Protein content of embryonic day 18.5 mouse cerebral cortex (floxed Cap1 controls) [1-200 of 2802]

Cerebral cortices were dissected from mouse embryos at embryonic day 18.5, just before birth, and whole-tissue lysates were analysed by label-free proteomics. These animals carry floxed Cap1 alleles but no Cre recombinase, so they serve as wild-type controls for a brain-specific Cap1 knockout. At this stage the cortex is dominated by newborn neurons and proliferating neural progenitors.

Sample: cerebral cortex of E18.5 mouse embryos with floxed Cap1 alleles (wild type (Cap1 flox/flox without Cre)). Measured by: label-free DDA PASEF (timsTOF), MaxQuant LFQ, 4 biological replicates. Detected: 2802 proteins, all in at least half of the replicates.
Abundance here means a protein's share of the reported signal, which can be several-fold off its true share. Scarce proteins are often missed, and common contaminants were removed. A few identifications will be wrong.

- H4c1 (Histone H4) [P62806]	3.4%
- H2ac12/Hist1h2af/H2ac25/… (Histone H2A type 1-H) [Q8CGP6]	2.9%
- H3c2/H3c1 (Histone H3.2) [P84228]	2.4%
- H2bc7/H2bc1 (Histone H2B type 1-F/J/L) [P10853]	1.8%
- Actb (Actin, cytoplasmic 1) [P60710]	1.7%
- Tuba1a/Tuba3a (Tubulin alpha-1A chain) [P68369]	1.5%
- Tubb4b (Tubulin beta-4B chain) [P68372]	1.1%
- H1-1 (Histone H1.1) [P43275]	1.1%
- Gapdh (Glyceraldehyde-3-phosphate dehydrogenase) [P16858]	1%
- H1-3 (Histone H1.3) [P43277]	1%
- Eef1a1 (Elongation factor 1-alpha 1) [P10126]	0.78%
- H1-4 (Histone H1.4) [P43274]	0.73%
- H1-5 (Histone H1.5) [P43276]	0.66%
- Hnrnpa1 (Heterogeneous nuclear ribonucleoprotein A1) [P49312]	0.65%
- Hist2h2aa1/H2ac20 (Histone H2A type 2-A) [Q6GSS7]	0.65%
- Ywhaz (14-3-3 protein zeta/delta) [P63101]	0.59%
- Cycs (Cytochrome c, somatic) [P62897]	0.58%
- Hnrnpa2b1 (Heterogeneous nuclear ribonucleoproteins A2/B1) [O88569]	0.52%
- Hsp90ab1 (Heat shock protein HSP 90-beta) [P11499]	0.51%
- Hspa8 (Heat shock cognate 71 kDa protein) [P63017]	0.51%
- Prdx2 (Peroxiredoxin-2) [Q61171]	0.42%
- Lmnb1 (Lamin-B1) [P14733]	0.42%
- H2az2/H2az1 (Histone H2A.V) [Q3THW5]	0.41%
- Pkm (Pyruvate kinase PKM) [P52480]	0.36%
- Gnb2/Gnb4 (Guanine nucleotide-binding protein G(I)/G(S)/G(T) subunit beta-2) [P62880]	0.36%
- Hnrnpa3 (Heterogeneous nuclear ribonucleoprotein A3) [Q8BG05]	0.36%
- Tubb5 (Tubulin beta-5 chain) [P99024]	0.36%
- Matr3 (Matrin-3) [Q8K310]	0.33%
- Cfl1 (Cofilin-1) [P18760]	0.33%
- Ywhae (14-3-3 protein epsilon) [P62259]	0.33%
- Map1b (Microtubule-associated protein 1B) [P14873]	0.33%
- Crmp1 (Dihydropyrimidinase-related protein 1) [P97427]	0.32%
- Hnrnpk (Heterogeneous nuclear ribonucleoprotein K) [P61979]	0.32%
- Ppia (Peptidyl-prolyl cis-trans isomerase A) [P17742]	0.32%
- Eef2 (Elongation factor 2) [P58252]	0.31%
- Hsp90aa1 (Heat shock protein HSP 90-alpha) [P07901]	0.3%
- Gnb1 (Guanine nucleotide-binding protein G(I)/G(S)/G(T) subunit beta-1) [P62874]	0.3%
- Dpysl2 (Dihydropyrimidinase-related protein 2) [O08553]	0.28%
- Vim (Vimentin) [P20152]	0.28%
- Rpsa (Small ribosomal subunit protein uS2) [P14206]	0.28%
- Rps27a/Uba52/Ubb/… (Ubiquitin-ribosomal protein eS31 fusion protein) [P62983]	0.28%
- Eif4a1 (Eukaryotic initiation factor 4A-I) [P60843]	0.28%
- Hmgb1 (High mobility group protein B1) [P63158]	0.27%
- Hnrnpu (Heterogeneous nuclear ribonucleoprotein U) [Q8VEK3]	0.25%
- H1-2 (Histone H1.2) [P15864]	0.25%
- Eno1 (Alpha-enolase) [P17182]	0.25%
- Ran (GTP-binding nuclear protein Ran) [P62827]	0.24%
- Srsf3 (Serine/arginine-rich splicing factor 3) [P84104]	0.23%
- Ywhab (14-3-3 protein beta/alpha) [Q9CQV8]	0.23%
- Rps13 (Small ribosomal subunit protein uS15) [P62301]	0.23%
- Dpysl3 (Dihydropyrimidinase-related protein 3) [Q62188]	0.22%
- Slc25a5 (ADP/ATP translocase 2) [P51881]	0.22%
- Idh1 (Isocitrate dehydrogenase [NADP] cytoplasmic) [O88844]	0.22%
- Ybx1 (Y-box-binding protein 1) [P62960]	0.22%
- Tkt (Transketolase) [P40142]	0.22%
- Ckb (Creatine kinase B-type) [Q04447]	0.21%
- Vcp (Transitional endoplasmic reticulum ATPase) [Q01853]	0.21%
- Rpl7a (Large ribosomal subunit protein eL8) [P12970]	0.21%
- Snrpd1 (Small nuclear ribonucleoprotein Sm D1) [P62315]	0.21%
- Rack1 (Small ribosomal subunit protein RACK1) [P68040]	0.21%
- Map2 (Microtubule-associated protein 2) [P20357]	0.21%
- Hnrnpa0 (Heterogeneous nuclear ribonucleoprotein A0) [Q9CX86]	0.2%
- Dync1h1 (Cytoplasmic dynein 1 heavy chain 1) [Q9JHU4]	0.2%
- Rpl8 (Large ribosomal subunit protein uL2) [P62918]	0.2%
- Actc1/Actg2/Acta2 (Actin, alpha cardiac muscle 1) [P68033]	0.19%
- Sfpq (Splicing factor, proline- and glutamine-rich) [Q8VIJ6]	0.19%
- Nono (Non-POU domain-containing octamer-binding protein) [Q99K48]	0.19%
- Mdh2 (Malate dehydrogenase, mitochondrial) [P08249]	0.19%
- Prkar2b (cAMP-dependent protein kinase type II-beta regulatory subunit) [P31324]	0.19%
- Nme2 (Nucleoside diphosphate kinase B) [Q01768]	0.19%
- Arf1/Arf3 (ADP-ribosylation factor 1) [P84078]	0.19%
- Atp5f1b (ATP synthase F(1) complex catalytic subunit beta, mitochondrial) [P56480]	0.19%
- Tubb3 (Tubulin beta-3 chain) [Q9ERD7]	0.18%
- Slc25a4 (ADP/ATP translocase 1) [P48962]	0.18%
- Hnrnpd (Heterogeneous nuclear ribonucleoprotein D0) [Q60668]	0.18%
- Rps10 (Small ribosomal subunit protein eS10) [P63325]	0.18%
- Fscn1 (Fascin) [Q61553]	0.18%
- Macroh2a1 (Core histone macro-H2A.1) [Q9QZQ8]	0.18%
- Ywhah (14-3-3 protein eta) [P68510]	0.18%
- Ldha (L-lactate dehydrogenase A chain) [P06151]	0.18%
- Ywhag (14-3-3 protein gamma) [P61982]	0.18%
- Dcx (Neuronal migration protein doublecortin) [O88809]	0.18%
- Rpl7 (Large ribosomal subunit protein uL30) [P14148]	0.17%
- Hbb-b1 (Hemoglobin subunit beta-1) [P02088]	0.17%
- Psip1 (PC4 and SFRS1-interacting protein) [Q99JF8]	0.17%
- Hnrnpc (Heterogeneous nuclear ribonucleoproteins C1/C2) [Q9Z204]	0.17%
- Fabp7 (Fatty acid-binding protein, brain) [P51880]	0.17%
- Hnrnpl (Heterogeneous nuclear ribonucleoprotein L) [Q8R081]	0.17%
- Gdi2 (Rab GDP dissociation inhibitor beta) [Q61598]	0.17%
- Septin11 (Septin-11) [Q8C1B7]	0.17%
- Hnrnpab (Heterogeneous nuclear ribonucleoprotein A/B) [Q99020]	0.16%
- Csnk1a1 (Casein kinase I isoform alpha) [Q8BK63]	0.16%
- Tubb2b (Tubulin beta-2B chain) [Q9CWF2]	0.16%
- Rpl18 (Large ribosomal subunit protein eL18) [P35980]	0.16%
- Dpysl5 (Dihydropyrimidinase-related protein 5) [Q9EQF6]	0.16%
- Mapre1 (Microtubule-associated protein RP/EB family member 1) [Q61166]	0.16%
- Pdia3 (Protein disulfide-isomerase A3) [P27773]	0.16%
- Hmgb2 (High mobility group protein B2) [P30681]	0.16%
- Atp5f1a (ATP synthase F(1) complex subunit alpha, mitochondrial) [Q03265]	0.16%
- Pgk1 (Phosphoglycerate kinase 1) [P09411]	0.16%
- Ncl (Nucleolin) [P09405]	0.15%
- Dclk1 (Serine/threonine-protein kinase DCLK1) [Q9JLM8]	0.15%
- Rps18 (Small ribosomal subunit protein uS13) [P62270]	0.15%
- Hspa5 (Endoplasmic reticulum chaperone BiP) [P20029]	0.14%
- Cct5 (T-complex protein 1 subunit epsilon) [P80316]	0.14%
- Rpl15 (Large ribosomal subunit protein eL15) [Q9CZM2]	0.14%
- Dstn (Destrin) [Q9R0P5]	0.14%
- Hspd1 (60 kDa heat shock protein, mitochondrial) [P63038]	0.14%
- Rps12 (Small ribosomal subunit protein eS12) [P63323]	0.14%
- Rbmxl1 (RNA binding motif protein, X-linked-like-1) [Q91VM5]	0.14%
- Psmb5 (Proteasome subunit beta type-5) [O55234]	0.13%
- Dhx9 (ATP-dependent RNA helicase A) [O70133]	0.13%
- Rpl13 (Large ribosomal subunit protein eL13) [P47963]	0.13%
- H1-0 (Histone H1.0) [P10922]	0.13%
- Mdh1 (Malate dehydrogenase, cytoplasmic) [P14152]	0.13%
- Cltc (Clathrin heavy chain 1) [Q68FD5]	0.13%
- Washc2 (WASH complex subunit 2) [Q6PGL7]	0.13%
- Cct6a (T-complex protein 1 subunit zeta) [P80317]	0.13%
- Clip2 (CAP-Gly domain-containing linker protein 2) [Q9Z0H8]	0.13%
- Rps7 (Small ribosomal subunit protein eS7) [P62082]	0.12%
- Macroh2a2 (Core histone macro-H2A.2) [Q8CCK0]	0.12%
- Pfn1 (Profilin-1) [P62962]	0.12%
- Tpi1 (Triosephosphate isomerase) [P17751]	0.12%
- Rpl38 (Large ribosomal subunit protein eL38) [Q9JJI8]	0.12%
- Rpl6 (Large ribosomal subunit protein eL6) [P47911]	0.12%
- Cyth2 (Cytohesin-2) [P63034]	0.12%
- Ddx39b (Spliceosome RNA helicase Ddx39b) [Q9Z1N5]	0.12%
- Stmn2 (Stathmin-2) [P55821]	0.12%
- Csnk2a1 (Casein kinase II subunit alpha) [Q60737]	0.12%
- Mtco2 (Cytochrome c oxidase subunit 2) [P00405]	0.12%
- Uba1 (Ubiquitin-like modifier-activating enzyme 1) [Q02053]	0.12%
- Rpl23a (Large ribosomal subunit protein uL23) [P62751]	0.12%
- Tubb4a (Tubulin beta-4A chain) [Q9D6F9]	0.12%
- Atp5pb (ATP synthase peripheral stalk subunit b, mitochondrial) [Q9CQQ7]	0.12%
- Mapt (Microtubule-associated protein tau) [P10637]	0.12%
- Cacybp (Calcyclin-binding protein) [Q9CXW3]	0.11%
- Cap1 (Adenylyl cyclase-associated protein 1) [P40124]	0.11%
- Hnrnpf (Heterogeneous nuclear ribonucleoprotein F) [Q9Z2X1]	0.11%
- Rpl9 (Large ribosomal subunit protein uL6) [P51410]	0.11%
- Ppp2r5e (Serine/threonine-protein phosphatase 2A 56 kDa regulatory subunit epsilon isoform) [Q61151]	0.11%
- Myh10 (Myosin-10) [Q61879]	0.11%
- Atp5po (ATP synthase peripheral stalk subunit OSCP, mitochondrial) [Q9DB20]	0.11%
- Cox4i1 (Cytochrome c oxidase subunit 4 isoform 1, mitochondrial) [P19783]	0.11%
- Aldoa (Fructose-bisphosphate aldolase A) [P05064]	0.11%
- Tcp1 (T-complex protein 1 subunit alpha) [P11983]	0.11%
- Ddx5 (Probable ATP-dependent RNA helicase DDX5) [Q61656]	0.11%
- Cct2 (T-complex protein 1 subunit beta) [P80314]	0.11%
- Hsp90b1 (Endoplasmin) [P08113]	0.11%
- Prpf8 (Pre-mRNA-processing-splicing factor 8) [Q99PV0]	0.11%
- Tra2b (Transformer-2 protein homolog beta) [P62996]	0.11%
- Pgam1 (Phosphoglycerate mutase 1) [Q9DBJ1]	0.11%
- Rpl4 (Large ribosomal subunit protein uL4) [Q9D8E6]	0.11%
- Cct3 (T-complex protein 1 subunit gamma) [P80318]	0.11%
- Cand1 (Cullin-associated NEDD8-dissociated protein 1) [Q6ZQ38]	0.11%
- Rps2 (Small ribosomal subunit protein uS5) [P25444]	0.11%
- Khdrbs1 (KH domain-containing, RNA-binding, signal transduction-associated protein 1) [Q60749]	0.11%
- Rpl17 (Large ribosomal subunit protein uL22) [Q9CPR4]	0.11%
- Gdi1 (Rab GDP dissociation inhibitor alpha) [P50396]	0.11%
- Vars1 (Valine--tRNA ligase) [Q9Z1Q9]	0.1%
- Rps3a (Small ribosomal subunit protein eS1) [P97351]	0.1%
- Dbn1 (Drebrin) [Q9QXS6]	0.1%
- Eef1g (Elongation factor 1-gamma) [Q9D8N0]	0.1%
- Psma2 (Proteasome subunit alpha type-2) [P49722]	0.1%
- Srsf7 (Serine/arginine-rich splicing factor 7) [Q8BL97]	0.1%
- Rps8 (Small ribosomal subunit protein eS8) [P62242]	0.1%
- Arhgdia (Rho GDP-dissociation inhibitor 1) [Q99PT1]	0.1%
- Ptbp2 (Polypyrimidine tract-binding protein 2) [Q91Z31]	0.1%
- Atp5if1 (ATPase inhibitor, mitochondrial) [O35143]	0.1%
- Rpl31 (Large ribosomal subunit protein eL31) [P62900]	0.098%
- Stip1 (Stress-induced-phosphoprotein 1) [Q60864]	0.096%
- Ddah1 (N(G),N(G)-dimethylarginine dimethylaminohydrolase 1) [Q9CWS0]	0.096%
- Aldoc (Fructose-bisphosphate aldolase C) [P05063]	0.096%
- Smarcc2 (SWI/SNF complex subunit SMARCC2) [Q6PDG5]	0.095%
- Rpl3 (Large ribosomal subunit protein uL3) [P27659]	0.095%
- Idh2 (Isocitrate dehydrogenase [NADP], mitochondrial) [P54071]	0.095%
- Hnrnph1 (Heterogeneous nuclear ribonucleoprotein H) [O35737]	0.095%
- Arpc4 (Actin-related protein 2/3 complex subunit 4) [P59999]	0.094%
- Otub1 (Ubiquitin thioesterase OTUB1) [Q7TQI3]	0.092%
- Septin7 (Septin-7) [O55131]	0.091%
- Rps6 (Small ribosomal subunit protein eS6) [P62754]	0.091%
- Pa2g4 (Proliferation-associated protein 2G4) [P50580]	0.09%
- Ldhb (L-lactate dehydrogenase B chain) [P16125]	0.089%
- Akr1a1 (Aldo-keto reductase family 1 member A1) [Q9JII6]	0.088%
- Tmco1 (Calcium load-activated calcium channel) [Q921L3]	0.088%
- Tmpo (Lamina-associated polypeptide 2, isoforms beta/delta/epsilon/gamma) [Q61029]	0.088%
- Taldo1 (Transaldolase) [Q93092]	0.087%
- Eif4g1 (Eukaryotic translation initiation factor 4 gamma 1) [Q6NZJ6]	0.087%
- Gpm6a (Neuronal membrane glycoprotein M6-a) [P35802]	0.086%
- Ppp1cc (Serine/threonine-protein phosphatase PP1-gamma catalytic subunit) [P63087]	0.086%
- Psmb3 (Proteasome subunit beta type-3) [Q9R1P1]	0.085%
- Rab10 (Ras-related protein Rab-10) [P61027]	0.085%
- Rpl11 (Large ribosomal subunit protein uL5) [Q9CXW4]	0.085%
- Psmd3 (26S proteasome non-ATPase regulatory subunit 3) [P14685]	0.085%
- Rps28 (Small ribosomal subunit protein eS28) [P62858]	0.085%
- Phb2 (Prohibitin-2) [O35129]	0.085%
- Snrnp70 (U1 small nuclear ribonucleoprotein 70 kDa) [Q62376]	0.084%
- Gnao1 (Guanine nucleotide-binding protein G(o) subunit alpha) [P18872]	0.084%
- Hnrnpm (Heterogeneous nuclear ribonucleoprotein M) [Q9D0E1]	0.083%
- Acat1 (Acetyl-CoA acetyltransferase, mitochondrial) [Q8QZT1]	0.083%
- Rpl35 (Large ribosomal subunit protein uL29) [Q6ZWV7]	0.083%

Histones lead the list, followed by actin, tubulins and other cytoskeletal proteins, as expected for a cell-dense, rapidly developing tissue. Developing-neuron proteins such as Map1b, Crmp1 and Dpysl2 rank high, reflecting active axon growth.